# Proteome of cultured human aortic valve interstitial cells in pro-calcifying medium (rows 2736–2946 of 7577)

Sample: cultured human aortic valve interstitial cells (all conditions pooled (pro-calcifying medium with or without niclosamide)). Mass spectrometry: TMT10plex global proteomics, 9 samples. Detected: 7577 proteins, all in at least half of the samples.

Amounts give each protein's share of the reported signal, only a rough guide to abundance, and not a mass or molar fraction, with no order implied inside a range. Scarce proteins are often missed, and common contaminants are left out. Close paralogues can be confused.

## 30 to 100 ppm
Symbol	Description
AAK1	AP2-associated protein kinase 1
ABCF3	ATP-binding cassette sub-family F member 3
ABR	Active breakpoint cluster region-related protein
ACTR10	Actin-related protein 10
ACY1	Aminoacylase-1
AKAP13	A-kinase anchor protein 13
AQR	RNA helicase aquarius
ARHGEF6	Rho guanine nucleotide exchange factor 6
ARL2	ADP-ribosylation factor-like protein 2
ARL3	ADP-ribosylation factor-like protein 3
ASAP2	Arf-GAP with SH3 domain, ANK repeat and PH domain-containing protein 2
ASL	Argininosuccinate lyase
ATG13	Autophagy-related protein 13
ATP11A	Phospholipid-transporting ATPase IH
ATP6V0A2	V-type proton ATPase 116 kDa subunit a 2
ATXN1	Ataxin-1
B3GAT3	Galactosylgalactosylxylosylprotein 3-beta-glucuronosyltransferase 3
BABAM1	BRISC and BRCA1-A complex member 1
BCS1L	Mitochondrial chaperone BCS1
BDH2	Dehydrogenase/reductase SDR family member 6
BLVRA	Biliverdin reductase A
BMS1	Ribosome biogenesis protein BMS1 homolog
BNIP1	Vesicle transport protein SEC20
BOD1L1	Biorientation of chromosomes in cell division protein 1-like 1
BTN2A1	Butyrophilin subfamily 2 member A1
C1QBP	Complement component 1 Q subcomponent-binding protein, mitochondrial
CAB39	Calcium-binding protein 39
CARD19	Caspase recruitment domain-containing protein 19
CARMIL1	F-actin-uncapping protein LRRC16A
CCDC51	Mitochondrial potassium channel
CCZ1/CCZ1B	Vacuolar fusion protein CCZ1 homolog
CD46	Membrane cofactor protein
CD55	Complement decay-accelerating factor
CLMP	CXADR-like membrane protein
COL3A1	Collagen alpha-1(III) chain
CORO2B	Coronin-2B
CPQ	Carboxypeptidase Q
CROT	Peroxisomal carnitine O-octanoyltransferase
CSNK2B	Casein kinase II subunit beta
CSPG4	Chondroitin sulfate proteoglycan 4
CUL7	Cullin-7
CYP20A1	Cytochrome P450 20A1
DDAH2	Putative hydrolase DDAH2
DHODH	Dihydroorotate dehydrogenase (quinone), mitochondrial
DHTKD1	2-oxoadipate dehydrogenase complex component E1
DNAJC16	DnaJ homolog subfamily C member 16
DNPEP	Aspartyl aminopeptidase
DR1	Protein Dr1
DUT	Deoxyuridine 5'-triphosphate nucleotidohydrolase, mitochondrial
ENPP4	Bis(5'-adenosyl)-triphosphatase ENPP4
EPS15L1	Epidermal growth factor receptor substrate 15-like 1
ERCC3	General transcription and DNA repair factor IIH helicase/translocase subunit XPB
EXOG	Nuclease EXOG, mitochondrial
EXT2	Exostosin-2
F10	Coagulation factor X
FADS2	Acyl-CoA 6-desaturase
FGF2	Fibroblast growth factor 2
GABARAPL1	Gamma-aminobutyric acid receptor-associated protein-like 1
GCC1	GRIP and coiled-coil domain-containing protein 1
GET3	ATPase GET3
GFUS	GDP-L-fucose synthase
GGA1	ADP-ribosylation factor-binding protein GGA1
GPAT4	Glycerol-3-phosphate acyltransferase 4
GPS1	COP9 signalosome complex subunit 1
GSTM2	Glutathione S-transferase Mu 2
GYG1	Glycogenin-1
HERC4	Probable E3 ubiquitin-protein ligase HERC4
HIP1	Huntingtin-interacting protein 1
HNRNPH2	Heterogeneous nuclear ribonucleoprotein H2
HSPA13	Heat shock 70 kDa protein 13
HSPB8	Heat shock protein beta-8
HTT	Huntingtin
IKBKB	Inhibitor of nuclear factor kappa-B kinase subunit beta
IPO7	Importin-7
IPO9	Importin-9
IRAG1	Inositol 1,4,5-triphosphate receptor associated 1
IST1	IST1 homolog
ITPR1	Inositol 1,4,5-trisphosphate-gated calcium channel ITPR1
IWS1	Protein IWS1 homolog
KIAA1217	Sickle tail protein homolog
LDAF1	Lipid droplet assembly factor 1
LUC7L3	Luc7-like protein 3
MBNL1	Muscleblind-like protein 1
MCUB	Calcium uniporter regulatory subunit MCUb, mitochondrial
MEAK7	MTOR-associated protein MEAK7
MFSD10	Major facilitator superfamily domain-containing protein 10
MGAT1	Alpha-1,3-mannosyl-glycoprotein 2-beta-N-acetylglucosaminyltransferase
MGAT4B	Alpha-1,3-mannosyl-glycoprotein 4-beta-N-acetylglucosaminyltransferase B
MOB4	MOB-like protein phocein
MOV10	Helicase MOV-10
MRRF	Ribosome-recycling factor, mitochondrial
MTX3	Metaxin-3
NAA35	N-alpha-acetyltransferase 35, NatC auxiliary subunit
NF1	Neurofibromin
NHP2	H/ACA ribonucleoprotein complex subunit 2
NLRX1	NLR family member X1
NMT2	Glycylpeptide N-tetradecanoyltransferase 2
NOL10	Nucleolar protein 10
NOP16	Nucleolar protein 16
NOTCH3	Neurogenic locus notch homolog protein 3
NQO2	Ribosyldihydronicotinamide dehydrogenase [quinone]
NSA2	Ribosome biogenesis protein NSA2 homolog
NUMB	Protein numb homolog
NUP50	Nuclear pore complex protein Nup50
NUP62	Nuclear pore glycoprotein p62
OGT	UDP-N-acetylglucosamine--peptide N-acetylglucosaminyltransferase 110 kDa subunit
OSTM1	Osteopetrosis-associated transmembrane protein 1
OTUB1	Ubiquitin thioesterase OTUB1
P2RX4	P2X purinoceptor 4
PAK1IP1	p21-activated protein kinase-interacting protein 1
PARD3	Partitioning defective 3 homolog
PARN	Poly(A)-specific ribonuclease PARN
PCDHGC3	Protocadherin gamma-C3
PDXK	Pyridoxal kinase
PEA15	Astrocytic phosphoprotein PEA-15
PFDN4	Prefoldin subunit 4
PIK3C2A	Phosphatidylinositol 4-phosphate 3-kinase C2 domain-containing subunit alpha
PITPNA	Phosphatidylinositol transfer protein alpha isoform
PLCG1	1-phosphatidylinositol 4,5-bisphosphate phosphodiesterase gamma-1
PLPBP	Pyridoxal phosphate homeostasis protein
PLPP1	Phospholipid phosphatase 1
PNKP	Bifunctional polynucleotide phosphatase/kinase
POLR2E	DNA-directed RNA polymerases I, II, and III subunit RPABC1
PPME1	Protein phosphatase methylesterase 1
PPP2R2A	Serine/threonine-protein phosphatase 2A 55 kDa regulatory subunit B alpha isoform
PPP4R3A	Serine/threonine-protein phosphatase 4 regulatory subunit 3A
PREPL	Prolyl endopeptidase-like
PRKAG1	5'-AMP-activated protein kinase subunit gamma-1
PRP4K	Serine/threonine-protein kinase PRP4 homolog
PSEN2	Presenilin-2
PSME3IP1	PSME3-interacting protein
PTK2	Focal adhesion kinase 1
PUS1	Pseudouridylate synthase 1 homolog
PVR	Poliovirus receptor
PWP1	Periodic tryptophan protein 1 homolog
PYM1	Partner of Y14 and mago
RABL6	Rab-like protein 6
RALBP1	RalA-binding protein 1
RBM12B	RNA-binding protein 12B
RBMXL1	RNA binding motif protein, X-linked-like-1
REPS1	RalBP1-associated Eps domain-containing protein 1
REXO4	RNA exonuclease 4
RFC1	Replication factor C subunit 1
RHOT1	Mitochondrial Rho GTPase 1
RND3	Rho-related GTP-binding protein RhoE
RNF121/RNF175	E3 ubiquitin ligase RNF121
RNF20	E3 ubiquitin-protein ligase BRE1A
RPL37A/RPL37AP8	Large ribosomal subunit protein eL43
RPL7L1	Ribosomal protein uL30-like
RPS6KA3	Ribosomal protein S6 kinase alpha-3
RRP15	RRP15-like protein
RUFY2	RUN and FYVE domain-containing protein 2
SBF1	Myotubularin-related protein 5
SCO1	Protein SCO1 homolog, mitochondrial
SEC24B	Protein transport protein Sec24B
SET/SETSIP	Protein SET
SHC1	SHC-transforming protein 1
SLC12A7	Solute carrier family 12 member 7
SLC17A5	Sialin
SLC25A19	Mitochondrial thiamine pyrophosphate carrier
SLC4A2	Anion exchange protein 2
SPG7	Mitochondrial inner membrane m-AAA protease component paraplegin
SPRYD4	SPRY domain-containing protein 4
SRPK2	SRSF protein kinase 2
STAMBP	STAM-binding protein
STX6	Syntaxin-6
SUMO1	Small ubiquitin-related modifier 1
SUSD2	Sushi domain-containing protein 2
SYNJ2	Synaptojanin-2
TBC1D15	TBC1 domain family member 15
TBK1	Serine/threonine-protein kinase TBK1
TCEAL3/TCEAL6/TCEAL5	Transcription elongation factor A protein-like 3
TCF25	Ribosome quality control complex subunit TCF25
TEP1	Telomerase protein component 1
TES	Testin
TEX264	Testis-expressed protein 264
THEM6	Protein THEM6
TIAL1	Nucleolysin TIAR
TIMM29	Mitochondrial import inner membrane translocase subunit Tim29
TLR3	Toll-like receptor 3
TMEM70	Transmembrane protein 70, mitochondrial
TMEM9	Proton-transporting V-type ATPase complex assembly regulator TMEM9
TMPO	Lamina-associated polypeptide 2, isoform alpha
TNIK	TRAF2 and NCK-interacting protein kinase
TNXB	Tenascin-X
TOR1A	Torsin-1A
TOR4A	Torsin-4A
TP53I3	Quinone oxidoreductase PIG3
TRIM56	E3 ubiquitin-protein ligase TRIM56
TRIO	Triple functional domain protein
TRMT6	tRNA (adenine(58)-N(1))-methyltransferase non-catalytic subunit TRM6
TRPM4	Transient receptor potential cation channel subfamily M member 4
TRPS1	Zinc finger transcription factor Trps1
TUBB4A	Tubulin beta-4A chain
UBE4A	Ubiquitin conjugation factor E4 A
UCHL5	Ubiquitin carboxyl-terminal hydrolase isozyme L5
UGGT2	UDP-glucose:glycoprotein glucosyltransferase 2
UQCC2	Ubiquinol-cytochrome c reductase complex assembly factor 2
UQCR10	Cytochrome b-c1 complex subunit 9
USP53	Ubiquitin carboxyl-terminal hydrolase 53
UTP11	Probable U3 small nucleolar RNA-associated protein 11
VAMP3	Vesicle-associated membrane protein 3
VPS4B	Vacuolar protein sorting-associated protein 4B
WASF2	Actin-binding protein WASF2
WASL	Actin nucleation-promoting factor WASL
WDR33	pre-mRNA 3' end processing protein WDR33
WDR43	WD repeat-containing protein 43
XXYLT1	Xyloside xylosyltransferase 1
ZC3H18	Zinc finger CCCH domain-containing protein 18
ZNF207	BUB3-interacting and GLEBS motif-containing protein ZNF207
ZZEF1	Zinc finger ZZ-type and EF-hand domain-containing protein 1